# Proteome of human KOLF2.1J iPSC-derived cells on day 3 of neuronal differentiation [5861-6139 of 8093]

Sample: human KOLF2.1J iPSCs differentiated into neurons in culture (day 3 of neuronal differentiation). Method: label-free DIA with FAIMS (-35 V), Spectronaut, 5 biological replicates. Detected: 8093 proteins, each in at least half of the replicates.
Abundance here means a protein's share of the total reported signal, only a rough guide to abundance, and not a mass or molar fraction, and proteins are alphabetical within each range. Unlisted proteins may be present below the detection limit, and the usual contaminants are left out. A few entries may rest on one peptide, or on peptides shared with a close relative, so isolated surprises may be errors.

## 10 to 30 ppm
symbol	name
ABL2	Tyrosine-protein kinase ABL2
ADAT2	tRNA-specific adenosine deaminase 2
ALKBH3	Alpha-ketoglutarate-dependent dioxygenase alkB homolog 3
ANGEL2	Protein angel homolog 2
ARL15	ADP-ribosylation factor-like protein 15
ARMC10	Armadillo repeat-containing protein 10
ARMCX1	Armadillo repeat-containing X-linked protein 1
ATF7-NPFF	ATF7-NPFF readthrough
BCLAF3	BCLAF1 and THRAP3 family member 3
BRMS1L	Breast cancer metastasis-suppressor 1-like protein
BUB1B	Mitotic checkpoint serine/threonine-protein kinase BUB1 beta
CDH15	Cadherin-15
CPT1C	Palmitoyl thioesterase CPT1C
CPZ	Carboxypeptidase Z
CTIF	CBP80/20-dependent translation initiation factor
DHRS11	Dehydrogenase/reductase SDR family member 11
DNAJB9	DnaJ homolog subfamily B member 9
DTL	Denticleless protein homolog
ELOVL4	Very long chain fatty acid elongase 4
EPS8	Epidermal growth factor receptor kinase substrate 8
FAM117A	Protein FAM117A
FANCE	Fanconi anemia group E protein
FARP2	FERM, ARHGEF and pleckstrin domain-containing protein 2
FHIP2A	FHF complex subunit HOOK interacting protein 2A
GPATCH11	G patch domain-containing protein 11
GPR180	Integral membrane protein GPR180
HLA-C	HLA class I histocompatibility antigen, C alpha chain
ICE2	Little elongation complex subunit 2
KIAA1958	Uncharacterized protein KIAA1958
KLF12	Krueppel-like factor 12
KLHL12	Kelch-like protein 12
MAP3K4	Mitogen-activated protein kinase kinase kinase 4
MARK1	Serine/threonine-protein kinase MARK1
MCM10	Protein MCM10 homolog
MKNK1	MAP kinase-interacting serine/threonine-protein kinase 1
MRM1	rRNA methyltransferase 1, mitochondrial
MRS2	Magnesium transporter MRS2 homolog, mitochondrial
MUSTN1	Musculoskeletal embryonic nuclear protein 1
NTRK1	High affinity nerve growth factor receptor
PAM	Peptidyl-glycine alpha-amidating monooxygenase
PCDHB5	Protocadherin beta-5
PDLIM3	PDZ and LIM domain protein 3
PMM1	Phosphomannomutase 1
PNMA8A	Paraneoplastic antigen-like protein 8A
PTMS	Parathymosin
PTPN2	Tyrosine-protein phosphatase non-receptor type 2
PTPRD	Receptor-type tyrosine-protein phosphatase delta
RAP1GAP	Rap1 GTPase-activating protein 1
RESF1	Retroelement silencing factor 1
RNF41	E3 ubiquitin-protein ligase NRDP1
RTN4RL2	Reticulon-4 receptor-like 2
RWDD1	RWD domain-containing protein 1
SENP1	Sentrin-specific protease 1
SETD6	N-lysine methyltransferase SETD6
SF3B5	Splicing factor 3B subunit 5
SGTB	Small glutamine-rich tetratricopeptide repeat-containing protein beta
SH3GL2	Endophilin-A1
SIK3	Serine/threonine-protein kinase SIK3
SLIT2	Slit homolog 2 protein
SLMAP	Sarcolemmal membrane-associated protein
SLU7	Pre-mRNA-splicing factor SLU7
SNAP29	Synaptosomal-associated protein 29
SNX14	Sorting nexin-14
STK17A	Serine/threonine-protein kinase 17A
STON1	Stonin-1
SYNDIG1	Synapse differentiation-inducing gene protein 1
TAF1	Transcription initiation factor TFIID subunit 1
TCEANC2	Transcription elongation factor A N-terminal and central domain-containing protein 2
TRAF6	TNF receptor-associated factor 6
TRAFD1	TRAF-type zinc finger domain-containing protein 1
TRAPPC6B	Trafficking protein particle complex subunit 6B
UBQLN2	Ubiquilin-2
UNCX/DRGX/PHOX2A/…	Homeobox protein unc-4 homolog
USP32	Ubiquitin carboxyl-terminal hydrolase 32
USP33	Ubiquitin carboxyl-terminal hydrolase 33
VCPKMT	Protein N-lysine methyltransferase METTL21D
WDR45	WD repeat domain phosphoinositide-interacting protein 4
WIPI2	WD repeat domain phosphoinositide-interacting protein 2
ZNF280D	Zinc finger protein 280D
ZNF420	Zinc finger protein 420

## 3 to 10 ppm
gene_name	name
ABCB8	Mitochondrial potassium channel ATP-binding subunit
AEN	Apoptosis-enhancing nuclease
AJUBA	LIM domain-containing protein ajuba
AMBRA1	Activating molecule in BECN1-regulated autophagy protein 1
AMZ2	Archaemetzincin-2
ANKRD46	Ankyrin repeat domain-containing protein 46
ANKRD52	Serine/threonine-protein phosphatase 6 regulatory ankyrin repeat subunit C
ARHGAP4	Rho GTPase-activating protein 4
ARHGEF25	Rho guanine nucleotide exchange factor 25
ARMC5	Armadillo repeat-containing protein 5
ATG16L1	Autophagy-related protein 16-1
B4GALT3	Beta-1,4-galactosyltransferase 3
B4GAT1	Beta-1,4-glucuronyltransferase 1
BCORL1	BCL-6 corepressor-like protein 1
BPNT1	3'(2'),5'-bisphosphate nucleotidase 1
BTN2A1	Butyrophilin subfamily 2 member A1
C2CD5	C2 domain-containing protein 5
C7orf25	UPF0415 protein C7orf25
CAMSAP2	Calmodulin-regulated spectrin-associated protein 2
CBR4	3-oxoacyl-[acyl-carrier-protein] reductase
CCNL1	Cyclin-L1
CDC25C	M-phase inducer phosphatase 3
CDC26	Anaphase-promoting complex subunit CDC26
CENPK	Centromere protein K
CENPVL3	Centromere protein V-like protein 3
CEP57	Centrosomal protein of 57 kDa
CES2	Cocaine esterase
CHM	Rab proteins geranylgeranyltransferase component A 1
CHPF2	Chondroitin sulfate glucuronyltransferase
CHRAC1	Chromatin accessibility complex protein 1
CILP2	Cartilage intermediate layer protein 2
COA3	Cytochrome c oxidase assembly factor 3 homolog, mitochondrial
COX11	Cytochrome c oxidase assembly protein COX11, mitochondrial
CPT1A	Carnitine O-palmitoyltransferase 1, liver isoform
CRB2	Protein crumbs homolog 2
CRYZL1	Quinone oxidoreductase-like protein 1
CSPG4	Chondroitin sulfate proteoglycan 4
CXorf38	Uncharacterized protein CXorf38
CYB5D2	Neuferricin
DCUN1D5	DCN1-like protein 5
DIP2A	Disco-interacting protein 2 homolog A
DYNC2LI1	Cytoplasmic dynein 2 light intermediate chain 1
EFCAB7	EF-hand calcium-binding domain-containing protein 7
EMB	Embigin
EVI5L	EVI5-like protein
FADD	FAS-associated death domain protein
FAM177A1	Protein FAM177A1
FAM200C	Protein FAM200C
FBXL16	F-box/LRR-repeat protein 16
FHIP1A	FHF complex subunit HOOK-interacting protein 1A
FOXK1	Forkhead box protein K1
GCNT2	N-acetyllactosaminide beta-1,6-N-acetylglucosaminyl-transferase
GEN1	Flap endonuclease GEN homolog 1
GET1-SH3BGR	Guided entry of tail-anchored proteins factor 1
GIGYF1	GRB10-interacting GYF protein 1
GNB5	Guanine nucleotide-binding protein subunit beta-5
GRK6	G protein-coupled receptor kinase 6
GRM2	Metabotropic glutamate receptor 2
GRPEL1	GrpE protein homolog 1, mitochondrial
GTPBP8	GTP-binding protein 8
HASPIN	Serine/threonine-protein kinase haspin
HYPK	Huntingtin-interacting protein K
IFRD1	Interferon-related developmental regulator 1
IFT81	Intraflagellar transport protein 81 homolog
INO80	Chromatin-remodeling ATPase INO80
INPP5B	Type II inositol 1,4,5-trisphosphate 5-phosphatase
IRAK1	Interleukin-1 receptor-associated kinase 1
IRS2	Insulin receptor substrate 2
ISG15	Ubiquitin-like protein ISG15
ITGB5	Integrin beta-5
JAKMIP2	Janus kinase and microtubule-interacting protein 2
KIAA1549	UPF0606 protein KIAA1549
KIF5A	Kinesin heavy chain isoform 5A
KLHDC8B	Kelch domain-containing protein 8B
LARP1B	La-related protein 1B
LGALS3BP	Galectin-3-binding protein
LIMK2	LIM domain kinase 2
LOXL3	Lysyl oxidase homolog 3
LPAR2	Lysophosphatidic acid receptor 2
LSM8	U6 snRNA-associated Sm-like protein LSm8
LTBP1	Latent-transforming growth factor beta-binding protein 1
LYPLA2	Acyl-protein thioesterase 2
MAN1B1	Endoplasmic reticulum mannosyl-oligosaccharide 1,2-alpha-mannosidase
MAPKBP1	Mitogen-activated protein kinase-binding protein 1
MEN1	Menin
MEST	Mesoderm-specific transcript homolog protein
MIS18BP1	Mis18-binding protein 1
MOB2	MOB kinase activator 2
MRI1	Methylthioribose-1-phosphate isomerase
MSRA	Mitochondrial peptide methionine sulfoxide reductase
MTERF4	Transcription termination factor 4, mitochondrial
NFKBIB	NF-kappa-B inhibitor beta
NOL4L	Nucleolar protein 4 like
NPHP3	Nephrocystin-3
NRP2	Neuropilin-2
NSMCE2	E3 SUMO-protein ligase NSE2
NSRP1	Nuclear speckle splicing regulatory protein 1
NTHL1	Endonuclease III-like protein 1
ONECUT3	One cut domain family member 3
OTULINL	Inactive ubiquitin thioesterase OTULINL
P2RX3	P2X purinoceptor 3
PAFAH1B3	Platelet-activating factor acetylhydrolase IB subunit alpha1
PAN3	PAN2-PAN3 deadenylation complex subunit PAN3
PARD6B	Partitioning defective 6 homolog beta
PAWR	PRKC apoptosis WT1 regulator protein
PCDHB16	Protocadherin beta-16
PCGF1	Polycomb group RING finger protein 1
PCMTD1	Protein-L-isoaspartate O-methyltransferase domain-containing protein 1
PDCD2L	Programmed cell death protein 2-like
PDE1A	Dual specificity calcium/calmodulin-dependent 3',5'-cyclic nucleotide phosphodiesterase 1A
PGAP1	GPI inositol-deacylase
PHAF1	Phagosome assembly factor 1
PHPT1	14 kDa phosphohistidine phosphatase
PI4KB	Phosphatidylinositol 4-kinase beta
PIGO	GPI ethanolamine phosphate transferase 3, catalytic subunit
PIGQ	Phosphatidylinositol N-acetylglucosaminyltransferase subunit Q
PLIN2	Perilipin-2
PLS1	Plastin-1
PMS2P11	Putative postmeiotic segregation increased 2-like protein 11
POC5	Centrosomal protein POC5
PPP1R3E	Protein phosphatase 1 regulatory subunit 3E
PRKCB	Protein kinase C beta type
PRKCZ	Protein kinase C zeta type
PTEN	Phosphatidylinositol 3,4,5-trisphosphate 3-phosphatase and dual-specificity protein phosphatase PTEN
PXK	PX domain-containing protein kinase-like protein
RAB24	Ras-related protein Rab-24
RABGGTB	Geranylgeranyl transferase type-2 subunit beta
RBM8A	RNA-binding protein 8A
RBMS2	RNA-binding motif, single-stranded-interacting protein 2
RIN2	Ras and Rab interactor 2
RMC1	Regulator of MON1-CCZ1 complex
RNF14	E3 ubiquitin-protein ligase RNF14
SBK1	Serine/threonine-protein kinase SBK1
SERINC3	Serine incorporator 3
SH3BP5L	SH3 domain-binding protein 5-like
SHANK2	SH3 and multiple ankyrin repeat domains protein 2
SIRPA/SIRPB1	Tyrosine-protein phosphatase non-receptor type substrate 1
SLC12A4	Solute carrier family 12 member 4
SLC22A17	Solute carrier family 22 member 17
SLC2A6	Solute carrier family 2, facilitated glucose transporter member 6
SLC41A3	Solute carrier family 41 member 3
SLC49A4	Solute carrier family 49 member 4
SLC4A8	Electroneutral sodium bicarbonate exchanger 1
SLC8A2	Sodium/calcium exchanger 2
SMCR8	Guanine nucleotide exchange protein SMCR8
SNX29	Sorting nexin-29
SRF	Serum response factor
ST18	Suppression of tumorigenicity 18 protein
STARD3	StAR-related lipid transfer protein 3
STX17	Syntaxin-17
STX1A	Syntaxin-1A
STXBP4	Syntaxin-binding protein 4
TAF5L	TAF5-like RNA polymerase II p300/CBP-associated factor-associated factor 65 kDa subunit 5L
TAGLN	Transgelin
TCF7L1	Transcription factor 7-like 1
THAP9	DNA transposase THAP9
THBS1	Thrombospondin-1
TIMM29	Mitochondrial import inner membrane translocase subunit Tim29
TLK1	Serine/threonine-protein kinase tousled-like 1
TMED3	Transmembrane emp24 domain-containing protein 3
TMEM109	Voltage-gated monoatomic cation channel TMEM109
TMEM135	Transmembrane protein 135
TMEM184B	Transmembrane protein 184B
TMEM35A	Novel acetylcholine receptor chaperone
TMF1	TATA element modulatory factor
TPRKB	EKC/KEOPS complex subunit TPRKB
TRMT1	tRNA (guanine(26)-N(2))-dimethyltransferase
TRO	Trophinin
TRPC4AP	Short transient receptor potential channel 4-associated protein
TTC38	Tetratricopeptide repeat protein 38
UACA	Uveal autoantigen with coiled-coil domains and ankyrin repeats
UBAP1	Ubiquitin-associated protein 1
UBASH3B	Ubiquitin-associated and SH3 domain-containing protein B
UBE2J1	Ubiquitin-conjugating enzyme E2 J1
UEVLD	Ubiquitin-conjugating enzyme E2 variant 3
ULK3	Serine/threonine-protein kinase ULK3
UNC13B	Unc-13 homolog B
URI1	Unconventional prefoldin RPB5 interactor 1
UST	Uronyl 2-sulfotransferase
UTP25	U3 small nucleolar RNA-associated protein 25 homolog
VASH1	Tubulinyl-Tyr carboxypeptidase 1
VMA12	Vacuolar ATPase assembly protein VMA12
VMA22	Vacuolar ATPase assembly protein VMA22
VTI1A	Vesicle transport through interaction with t-SNAREs homolog 1A
VWA1	von Willebrand factor A domain-containing protein 1
WAC	WW domain-containing adapter protein with coiled-coil
WDR54	WD repeat-containing protein 54
ZC3H8	Zinc finger CCCH domain-containing protein 8
ZC4H2	Zinc finger C4H2 domain-containing protein
ZHX3	Zinc fingers and homeoboxes protein 3
ZNF131	Zinc finger protein 131
ZNF174	Zinc finger protein 174
ZNF286A	Zinc finger protein 286A
ZNF507	Zinc finger protein 507
ZNF511	Zinc finger protein 511
ZNF697	Zinc finger protein 697
ZNF740	Zinc finger protein 740
ZNF91	Zinc finger protein 91
ZSCAN29	Zinc finger and SCAN domain-containing protein 29